# Negative-mode lipid profile of white adipose tissue from hibernating Little Brown Myotis bats (Myotis lucifugus) (rows 1–161 of 322)

Wild-caught Little Brown Myotis bats were kept in captive hibernation at 4 °C. They were sham-treated with buffered saline and Tween-20 as controls for infection with Pseudogymnoascus destructans, the fungal agent of white-nose syndrome. White adipose tissue from the lower back was collected after 3, 7 or 13 weeks of hibernation, with these times pooled. A targeted LC-MS panel in negative ion mode measured free fatty acids and glycerophospholipids, the structural lipids of adipocyte membranes.

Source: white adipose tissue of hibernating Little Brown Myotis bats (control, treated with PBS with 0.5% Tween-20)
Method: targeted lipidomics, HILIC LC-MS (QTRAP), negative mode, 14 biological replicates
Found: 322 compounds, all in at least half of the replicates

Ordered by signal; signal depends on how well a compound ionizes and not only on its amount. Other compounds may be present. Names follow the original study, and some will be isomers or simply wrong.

FA 18:2
FA 18:1
FA 14:0
FA 16:1
FA 18:3
FA 20:4
FA 20:0
FA 22:5
PE 18:1/18:2
FA 16:0
FA 20:5
FA 18:0
FA 22:0
FA 14:1
PC 16:0/18:2
FA 15:0
FA 22:1
LPC 16:0
PC 18:1/18:2
LPC 18:1
PE P-18:0/20:4
PC 18:1/18:1
PE 18:1/20:4
PC 16:0/18:1
PC 18:0/18:2
PE 18:1/18:1
LPC 18:0
LPC 18:2
PE 18:0/20:4
FA 20:3
PE P-18:1/20:4
PC 16:0/16:1
PE 18:0/18:2
PC 16:0/20:4
FA 18:4
PC 18:0/20:4
PE P-18:0/22:5
PE P-18:0/20:5
PC 16:0/18:3
PE P-16:0/20:4
PE 18:1/18:3
PG 16:0_18:1
PC 18:1/20:4
PC 16:0/16:0
PC 18:0/18:1
PE P-18:1/22:5
PC 16:0/22:5
LPE 18:1
PC 18:1/16:1
PE 18:1/20:5
PE P-16:0/22:5
PC 18:2/16:1
PE P-18:1/18:1
PE 18:0/18:1
PE 18:1/22:5
LPC 16:1
PE P-18:1/20:5
PC 14:0/18:1
PC 18:2/18:2
PC 12:0/18:1
PE 18:0/20:5
PE 18:0/18:3
LPC 20:4
PE 16:0/18:2
LPC 17:0
PC 18:1/18:3
PE P-16:0/20:5
PC 18:0/18:3
PC 18:0/16:1
PE 18:1/16:1
PE O-18:0/20:4
PC 18:0/22:5
PC 16:0/20:5
PE 16:0/20:4
LPE 18:2
PS 18:1_18:1
PE 18:0/22:5
LPE 18:0
PE 18:2/18:2
PC 14:0/18:2
PE P-18:0/18:2
PE P-18:1/22:6
PC 18:0/20:5
PE P-18:1/18:2
PC 18:1/22:5
PG 16:0_18:2
PC 18:0/12:0
PE P-18:1/16:1
PC 18:1/20:5
PE P-18:0/18:1
PE 16:0/18:1
PS 18:1_18:2
PE O-18:0/18:2
PE O-18:0/22:5
LPC 22:5
PG 18:0_18:1
PE P-18:0/22:6
PC 16:0/14:0
PG 18:0_18:2
PE 18:1/22:6
PC 16:0/18:0
PC 14:0/16:1
PE P-18:2/20:4
PC 17:0/18:2
PE P-18:0/16:1
PE 18:2/16:1
LPE 20:4
PE 16:0/22:5
PC 20:0/18:2
PG 18:0_20:4
PC 18:2/20:4
PE P-18:0/22:4
PE O-18:0/20:5
PE 18:1/20:3
PE P-16:0/18:1
PE P-18:1/22:4
PE 16:0/18:3
PE 16:0/16:1
PC 17:0/18:1
PC 18:0/20:3
PC 16:0/20:3
PC 14:0/18:3
LPE 16:1
PC 16:0/22:6
PE P-18:0/20:3
PC 20:0/20:4
PE O-16:0/22:5
PE P-18:0/18:3
PE P-16:0/18:2
PE 18:0/20:3
PE 18:0/22:6
PE P-18:1/20:3
LPC 15:0
PC 18:1/20:3
LPC 20:0
PE 16:0/20:5
PE P-16:0/16:1
PS 18:0_18:1
PE P-16:0/22:4
LPE 22:5
PC 15:0/18:1
PC 15:0/16:1
PE O-18:0/18:1
FA 22:6
PC 15:0/18:2
PE O-16:0/20:4
PC 16:0/22:4
PE 18:1/22:4
PE P-16:0/22:6
LPC 20:5
PS 16:1_18:2
PC 17:0/20:4
PC 17:0/16:1
PG 16:1/18:1
LPE 16:0
PC 20:0/18:1
PC 14:0/14:0
PC 14:0/20:4
FA 24:0
PE O-18:0/16:1
PC 18:0/22:6

Free fatty acids lead the list, among them linoleic (18:2), oleic (18:1), myristic (14:0), arachidonic (20:4), eicosapentaenoic (20:5) and docosapentaenoic (22:5) acids. Below them come phosphatidylcholines and phosphatidylethanolamines, including plasmalogen PEs carrying 20:4, 20:5 and 22:5. Free fatty acids ionize readily in negative mode, and lipolysis during hibernation can raise their levels in adipose tissue, so their high intensities should not be read as relative amounts.